**TG 44:1**

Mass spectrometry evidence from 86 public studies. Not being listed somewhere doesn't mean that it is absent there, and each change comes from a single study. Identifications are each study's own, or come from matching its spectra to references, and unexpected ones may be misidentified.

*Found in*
* blood plasma (Homo sapiens) | 17 studies
* blood serum (Homo sapiens) | 7 studies
* liver (Mus musculus) | 6 studies
* feces (Homo sapiens) | 4 studies
* blood plasma (Mus musculus) | 4 studies
* subcutaneous adipose tissue (Homo sapiens) | 3 studies
* sciatic nerve (Mus musculus) | 3 studies
* cerebral cortex (Mus musculus) | 3 studies
* visceral adipose tissue (Homo sapiens) | 2 studies
* Huh-7 Lok cells (Homo sapiens) | 2 studies
* liver (Homo sapiens) | 2 studies
* cecal contents (Mus musculus) | 2 studies
* retina (Mus musculus) | 2 studies
* basal ganglia (Mus musculus) | 2 studies
* cerebellum (Mus musculus) | 2 studies
* hippocampus (Mus musculus) | 2 studies
* hypothalamus (Mus musculus) | 2 studies
* medulla (Mus musculus) | 2 studies
* midbrain (Mus musculus) | 2 studies
* olfactory bulb (Mus musculus) | 2 studies
* pons (Mus musculus) | 2 studies
* thalamus (Mus musculus) | 2 studies
* blood plasma (Rattus norvegicus) | 2 studies
* feces (microbial community with Homo sapiens) | 2 studies
* eggs (Aedes albopictus) | 1 study
* bulb (Allium sativum) | 1 study
* duodenum (Canis lupus familiaris) | 1 study
* ileum (Canis lupus familiaris) | 1 study
* head (Drosophila melanogaster) | 1 study
* fruit (Fragaria x ananassa) | 1 study
* MDA-MB-468 cells (Homo sapiens) | 1 study
* adipocytes (Homo sapiens) | 1 study
* urine (Homo sapiens) | 1 study
* dried blood spots (Homo sapiens) | 1 study
* Huh7 cells (Homo sapiens) | 1 study
* GSC 8-11 cells (Homo sapiens) | 1 study
* pancreatic cyst fluid (Homo sapiens) | 1 study
* skeletal muscle (Homo sapiens) | 1 study
* muscle (Homo sapiens) | 1 study
* K562 cells (Homo sapiens) | 1 study
* tongue (Homo sapiens) | 1 study
* prostate (Homo sapiens) | 1 study
* 22Rv1 cells (Homo sapiens) | 1 study
* hepatocytes (Homo sapiens) | 1 study
* HCT116 cells (Homo sapiens) | 1 study
* intestinal lumen (Homo sapiens) | 1 study
* stool (Homo sapiens) | 1 study
* HEK293T cells (Homo sapiens) | 1 study
* superior frontal grey matter (Homo sapiens) | 1 study
* superior frontal white matter (Homo sapiens) | 1 study
* superior parietal grey matter (Homo sapiens) | 1 study
* superior parietal white matter (Homo sapiens) | 1 study
* thyroid (Homo sapiens) | 1 study
* aortic valve (Homo sapiens) | 1 study
* vitreous humor (Homo sapiens) | 1 study
* Hep3B cells (Homo sapiens) | 1 study
* leaf (Lactuca sativa) | 1 study
* fruit (Malus domestica) | 1 study
* dorsal root ganglion (Mus musculus) | 1 study
* macrophages (Mus musculus) | 1 study
* skeletal muscle (Mus musculus) | 1 study
* cecum (Mus musculus) | 1 study
* cecum (Mus musculus with Bacteroides thetaiotaomicron) | 1 study
* kidney (Mus musculus) | 1 study
* ear skin (Mus musculus) | 1 study
* lung airways (Mus musculus) | 1 study
* heart (Mus musculus) | 1 study
* blood serum (Mus musculus) | 1 study
* inguinal adipose tissue (Mus musculus) | 1 study
* perigonadal adipose tissue (Mus musculus) | 1 study
* MC38 tumor (Mus musculus) | 1 study
* visceral adipose tissue (Mus musculus) | 1 study
* feces (Mus musculus) | 1 study
* CD4+ T cells (Mus musculus) | 1 study
* portal vein plasma (Mus musculus) | 1 study
* leaf (Ocimum basilicum) | 1 study
* supraspinatus muscle (Rattus norvegicus) | 1 study
* distal colon (Rattus norvegicus) | 1 study
* colon (Rattus norvegicus) | 1 study
* intestinal neoplasm (Rattus norvegicus) | 1 study
* fruit (Solanum lycopersicum) | 1 study

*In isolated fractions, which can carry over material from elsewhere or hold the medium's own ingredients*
* culture medium (Homo sapiens) | 1 study
* cultured cells, culture medium (Veillonella parvula) | 1 study

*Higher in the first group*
* saturated fat diet (4 weeks) vs baseline, in blood plasma from adult women: 4.1x (n=7)
* 2 h after GLA-rich meal vs fasting baseline, in blood plasma of healthy adults in a meal-challenge crossover study: 5.9x (n=22)
* 2 h after control fat meal vs fasting baseline, in blood plasma of healthy adults in a meal-challenge crossover study: 9.6x (n=20)
* 2 h vs 0 h after a control-fat meal, in blood plasma of healthy adult volunteers: 8.3x (n=20)
* 4 h vs 0 h after a control-fat meal, in blood plasma of healthy adult volunteers: 6.2x (n=20)
* 2 h vs 0 h after a gamma-linolenic acid (borage oil) meal, in blood plasma of healthy adult volunteers: 6x (n=22)
* 4 h vs 0 h after a gamma-linolenic acid (borage oil) meal, in blood plasma of healthy adult volunteers: 4.4x (n=22)
* 2 h after control fat meal vs before the meal, in blood plasma of healthy adults: 5.8x (n=20)
* 4 h after control fat meal vs before the meal, in blood plasma of healthy adults: 4.4x (n=20)
* 2 h after GLA-rich borage oil meal vs before the meal, in blood plasma of healthy adults: 4.3x (n=22)
* 4 h after GLA-rich borage oil meal vs before the meal, in blood plasma of healthy adults: 3.2x (n=22)
* 2 h vs 0 h after control fat meal, in blood plasma of healthy adults: 8.5x (n=20)
* 4 h vs 0 h after control fat meal, in blood plasma of healthy adults: 6.3x (n=20)
* 2 h vs 0 h after gamma-linolenic acid fat meal, in blood plasma of healthy adults: 6.2x (n=22)
* 4 h vs 0 h after gamma-linolenic acid fat meal, in blood plasma of healthy adults: 4.3x (n=22)
* 2 h vs 0 h after a control fat meal, in blood plasma of healthy adults: 13x (n=20)
* 4 h vs 0 h after a control fat meal, in blood plasma of healthy adults: 9.7x (n=20)
* 2 h vs 0 h after a gamma-linolenic acid-rich fat meal, in blood plasma of healthy adults: 9.4x (n=22)
* 4 h vs 0 h after a gamma-linolenic acid-rich fat meal, in blood plasma of healthy adults: 5.7x (n=22)
* 4 h after GLA fat meal vs baseline, in blood plasma of healthy adult volunteers: 4.5x (n=22)
* 2 h after control fat meal vs baseline, in blood plasma of healthy adult volunteers: 9.3x (n=20)
* 4 h after control fat meal vs baseline, in blood plasma of healthy adult volunteers: 7.1x (n=20)
* 2 h vs 0 h after control fat meal, in blood plasma of healthy adult humans: 17x (n=20)
* 4 h vs 0 h after control fat meal, in blood plasma of healthy adult humans: 12x (n=20)
* 2 h vs 0 h after gamma-linolenic acid fat meal, in blood plasma of healthy adult humans: 11x (n=22)
* 4 h vs 0 h after gamma-linolenic acid fat meal, in blood plasma of healthy adult humans: 7.9x (n=22)
* 2 h after control fat meal vs before the meal, in blood plasma of healthy adults: 15x (n=20)
* 4 h after control fat meal vs before the meal, in blood plasma of healthy adults: 11x (n=20)
* 2 h after GLA-rich borage oil meal vs before the meal, in blood plasma of healthy adults: 12x (n=22)
* 4 h after GLA-rich borage oil meal vs before the meal, in blood plasma of healthy adults: 7.7x (n=22)
* 4 h after control fat meal vs before the meal, in blood plasma of healthy adults: 9.8x (n=20)
* 4 h after gamma-linolenic acid (borage oil) meal vs before the meal, in blood plasma of healthy adults: 6x (n=22)
* enteral nutrition diet vs omnivore diet, day 5, in blood plasma of healthy adult volunteers: 20x (n=9)
* lauric acid-rich diet vs normal chow, both with vehicle, in plasma of female mice with experimental autoimmune encephalomyelitis: 220x (n=9)
* after meal vs before meal, high-fat diet, in blood plasma of rats fed a high-fat diet: 3.8x (n=10)
* high-fat diet vs low-fat control diet, after meal, in blood plasma of rats fed a high-fat diet vs blood plasma of rats fed a low-fat control diet: 2x (n=10)
* diabetes vs non-diabetic controls, in serum from older men: 5.2x (n=5)
* diabetes vs non-diabetic controls, in dried blood spots from older men: 3.6x (n=5)
* exclusive enteral nutrition diet vs omnivore diet, in stool of healthy adult volunteers: 6.5x (n=10)
* outer layer of 3D spheroid vs 2D monolayer, in human HCT 116 colon carcinoma cells: 7.1x (n=4)
* fatty acid-enriched medium vs untreated, in cultured primary human hepatocytes: 3.4x (n=4)
* ozone vs filtered air, saline-sensitized, in microdissected lung airways of adult male BALB/c mice: 2.1x (n=8)
* obese vs lean, subcutaneous depot, in subcutaneous white adipose tissue pools from humans: 1.6x (n=3)
* 10 days after rotator cuff tear vs before tear, in left supraspinatus muscle of rats: 5.1x (n=5)
* 30 days after rotator cuff tear vs before tear, in left supraspinatus muscle of rats: 6.5x (n=5)
* 60 days after rotator cuff tear vs before tear, in left supraspinatus muscle of rats: 16x (n=5)
* obese vs lean, visceral depot, in visceral white adipose tissue pools from humans: 1.7x (n=3)

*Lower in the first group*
* 1 month vs baseline on the Ornish diet, in plasma of obese postmenopausal breast cancer survivors on the Ornish diet weight-loss program: 4.8x (n=10)
* 6 months vs baseline on the Ornish diet, in plasma of obese postmenopausal breast cancer survivors on the Ornish diet weight-loss program: 5.2x (n=10)
* 1 month vs baseline on the South Beach diet, in plasma of obese postmenopausal breast cancer survivors on the South Beach diet weight-loss program: 3.2x (n=10)
* fasted vs fed in TgL mice after tamoxifen, in serum of adult mice: 5.2x (n=4)
* fish oil vs control, in colon of rats: 2.7x (n=3)
* fish oil vs no fish oil, both with AOM, in colon of rats: 2.4x (n=3)
* diet reversal to 10% fat vs continued high-fat diet, at 24 weeks, in dorsal root ganglia of male C57BL/6 mice: 1.6x (n=10)
* Spade vs wild type at 10 weeks, in ear skin of mice at 10 weeks of age: 3.1x (n=3)
* specific-pathogen-free microbiota vs germ-free, in feces of adult C57BL/6 mice: 2.8x (n=6)
* high fat diet vs low fat diet, both with vehicle, in liver of adult male C57BL/6J mice: 2.5x (n=12)

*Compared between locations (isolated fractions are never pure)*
* cerebellum vs cerebral cortex, in brain regions of 92-week-old wild-type C57BL/6N mice: 1.6x lower (n=16)